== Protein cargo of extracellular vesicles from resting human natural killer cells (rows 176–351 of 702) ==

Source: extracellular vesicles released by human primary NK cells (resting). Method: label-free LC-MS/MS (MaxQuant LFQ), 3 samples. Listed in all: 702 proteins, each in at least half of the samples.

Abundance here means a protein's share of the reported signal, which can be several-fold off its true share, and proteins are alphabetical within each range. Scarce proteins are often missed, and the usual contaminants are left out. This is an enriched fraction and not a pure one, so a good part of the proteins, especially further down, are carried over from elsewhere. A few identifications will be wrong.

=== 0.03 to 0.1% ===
AHNAK: annotated in: nucleus; ANXA7; ARHGDIA: annotated in: cytoplasm; ARPC3: annotated in: cytoplasm and cytoskeleton; ARRDC1: annotated in: cell membrane; ATP1B3: annotated in: apical cell membrane and basolateral cell membrane; BANF1: annotated in: nucleus and chromosome; CALR: annotated in: endoplasmic reticulum and cytoplasm; CAPZB; CCT2: annotated in: cytoplasm; CCT3: annotated in: cytoplasm; CCT4: annotated in: cytoplasm and melanosome; CCT5: annotated in: cytoplasm and cytoskeleton; CCT6A: annotated in: cytoplasm; CCT7: annotated in: cytoplasm; CCT8: annotated in: cytoplasm and cytoskeleton.
CD300A: annotated in: cell membrane; CD69: annotated in: cell membrane; CD8A: annotated in: cell membrane and secreted; CD99: annotated in: membrane; CPNE3: annotated in: nucleus and cytoplasm; CXCR4: annotated in: cell membrane and cell junction; DHX9: annotated in: nucleus and nucleoplasm; DIAPH1: annotated in: cell membrane and cell projection; EHD4: annotated in: early endosome membrane and recycling endosome membrane; EIF5A/EIF5AL1: annotated in: cytoplasm and nucleus; EPB41: annotated in: cytoplasm and cytoskeleton; FLOT2: annotated in: cell membrane and membrane; FYN: annotated in: cytoplasm and nucleus; G6PD: annotated in: cytoplasm and cytosol; GNA13: annotated in: cell membrane and melanosome; GNAS: annotated in: cell membrane and apical cell membrane.
GNLY: annotated in: secreted; GSTP1: annotated in: cytoplasm and mitochondrion; GZMA: annotated in: secreted and cytoplasmic granule; GZMB: annotated in: secreted and cytolytic granule; H1-5: annotated in: nucleus and chromosome; HNRNPA1/HNRNPA1L2/HNRNPA1L3: annotated in: nucleus and cytoplasm; HNRNPK: annotated in: cytoplasm and nucleus; HSPA1B/HSPA1A: annotated in: cytoplasm and cytoskeleton; HSPA5: annotated in: endoplasmic reticulum and melanosome; IFITM2: annotated in: cell membrane and lysosome; IGLL5/IGLC1: annotated in: secreted; ITGA2B: annotated in: membrane; ITGA5: annotated in: cell membrane and cell junction; ITGAX: annotated in: membrane; LDHB: annotated in: cytoplasm and mitochondrion; MINK1: annotated in: cytoplasm and postsynaptic density.
MYL12A/MYL12B/MYL9; NCKAP1L: annotated in: cell membrane and cytoplasm; NIBAN1: annotated in: cytoplasm and membrane; NRAS: annotated in: cell membrane and Golgi; PDCD6: annotated in: endoplasmic reticulum and cytoplasmic vesicle; PDIA3: annotated in: endoplasmic reticulum and melanosome; PGAM1; PLEK; PPP1R16B: annotated in: cell membrane and nucleus; PRDX1: annotated in: cytoplasm and melanosome; PSMA1: annotated in: cytoplasm and nucleus; PSMA5: annotated in: cytoplasm and nucleus; PSMA6: annotated in: cytoplasm and nucleus; PSMA7: annotated in: cytoplasm and nucleus; PSME1; PSME2.
PTMA: annotated in: nucleus; PTPRA: annotated in: cell membrane and cell junction; PTPRJ: annotated in: cell membrane and cell projection; RAB10: annotated in: cytoplasmic vesicle membrane and Golgi; RAB11B: annotated in: recycling endosome membrane and cytoplasmic vesicle; RAB1A: annotated in: Golgi and endoplasmic reticulum; RAB5C: annotated in: cell membrane and early endosome membrane; RAB6A/RAB6B: annotated in: Golgi and cytoplasmic vesicle; RAB7A: annotated in: cytoplasmic vesicle and phagosome membrane; RAP1A: annotated in: cell membrane and cytoplasm; RAP2B: annotated in: recycling endosome membrane; RASAL3: annotated in: cytoplasm and cell cortex; RFTN1: annotated in: cell membrane and cytoplasm; RPL10; RPL13: annotated in: cytoplasm; RPL13A: annotated in: cytoplasm.
RPL14: annotated in: cytoplasm; RPL15: annotated in: cytoplasm; RPL18A: annotated in: cytoplasm; RPL27: annotated in: cytoplasm and cytosol; RPL27A: annotated in: cytoplasm; RPL28: annotated in: cytoplasm; RPL30: annotated in: cytoplasm; RPL34: annotated in: cytoplasm and cytosol; RPL8: annotated in: cytoplasm; RPLP0/RPLP0P6: annotated in: nucleus and cytoplasm; RPLP2; RPS11: annotated in: cytoplasm and nucleus; RPS13: annotated in: cytoplasm and nucleus; RPS23: annotated in: cytoplasm and cytosol; RPS5: annotated in: cytoplasm and nucleus; RPS6: annotated in: cytoplasm and nucleus.
RRAS2: annotated in: cell membrane and Golgi; SAMHD1: annotated in: nucleus and chromosome; SCIMP: annotated in: cell membrane and cytoplasmic vesicle; SEPTIN7: annotated in: cytoplasm and chromosome; SH3BGRL3: annotated in: cytoplasm and cytosol; SIGLEC7: annotated in: membrane; SLC16A3: annotated in: cell membrane and basolateral cell membrane; SLC4A1: annotated in: cell membrane and basolateral cell membrane; SRGN: annotated in: cytoplasmic granule and cytolytic granule; STXBP3: annotated in: cytoplasm and cytosol; TAGLN2; TCP1: annotated in: cytoplasm and cytosol; TKT; TPM4: annotated in: cytoplasm and cytoskeleton; WARS1: annotated in: cytoplasm; XRCC6: annotated in: nucleus and chromosome.
YWHAE: annotated in: nucleus and cytoplasm; YWHAG: annotated in: cytoplasm and cytosol; YWHAQ: annotated in: cytoplasm; ZAP70: annotated in: cytoplasm and cell membrane.

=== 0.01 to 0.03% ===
ACLY: annotated in: cytoplasm and cytosol; ARPC5: annotated in: cytoplasm and cytoskeleton; ATP5F1B: annotated in: mitochondrion; CD244: annotated in: membrane and cell membrane; CD59: annotated in: cell membrane and secreted; CLIC3: annotated in: nucleus and membrane; CNP: annotated in: membrane and melanosome; COTL1: annotated in: cytoplasm and cytoskeleton; CTSC: annotated in: lysosome; DPP4: annotated in: secreted and cell membrane; DYNC1H1: annotated in: cytoplasm and cytoskeleton; EEF1G; EVL: annotated in: cytoplasm and cytoskeleton; GMFG; GPI: annotated in: cytoplasm and secreted; GPSM3: annotated in: cytoplasm; GRB2: annotated in: nucleus and cytoplasm; HNRNPH1: annotated in: nucleus and nucleoplasm; IST1: annotated in: cytoplasmic vesicle and cytoplasm; KPNB1: annotated in: cytoplasm and nucleus; LASP1: annotated in: cytoplasm and cell cortex; LSP1: annotated in: cell membrane; MACROH2A1: annotated in: nucleus and chromosome; MYO1F; NPM1: annotated in: nucleus and nucleolus; PAG1: annotated in: cell membrane; PCBP1: annotated in: nucleus and cytoplasm; PPP2R1A: annotated in: cytoplasm and nucleus; PSMA2: annotated in: cytoplasm and nucleus.
RAB14: annotated in: recycling endosome and early endosome membrane; RALA: annotated in: cell membrane and cleavage furrow; RALB: annotated in: cell membrane and midbody; RHOF: annotated in: cell membrane and cytoplasm; RPL12: annotated in: cytoplasm; RPL19: annotated in: cytoplasm; RPL21: annotated in: cytoplasm and cytosol; RPL35A: annotated in: cytoplasm; RPL5: annotated in: cytoplasm and nucleus; RPL9: annotated in: cytoplasm; RPS19: annotated in: cytoplasm and nucleus; RPS20: annotated in: cytoplasm; S100A11: annotated in: cytoplasm and nucleus; S100A4: annotated in: secreted and nucleus; SEPTIN6: annotated in: cytoplasm and cytoskeleton; SH2D1A: annotated in: cytoplasm; SLAMF6: annotated in: cell membrane; SLAMF7: annotated in: membrane; SLC2A1: annotated in: cell membrane and melanosome; SLC7A5: annotated in: apical cell membrane and cell membrane; SRI: annotated in: cytoplasm and sarcoplasmic reticulum membrane; STX4: annotated in: cell membrane and cell projection; STXBP2; TNFAIP3: annotated in: cytoplasm and nucleus; TNFRSF18: annotated in: cell membrane and secreted; TPR: annotated in: nucleus and nuclear pore complex; TUBA4A: annotated in: cytoplasm and cytoskeleton; VASP: annotated in: cytoplasm and cytoskeleton; VCL: annotated in: cell membrane and cell junction.
XRCC5: annotated in: nucleus and nucleolus; YBX1: annotated in: cytoplasm and nucleus.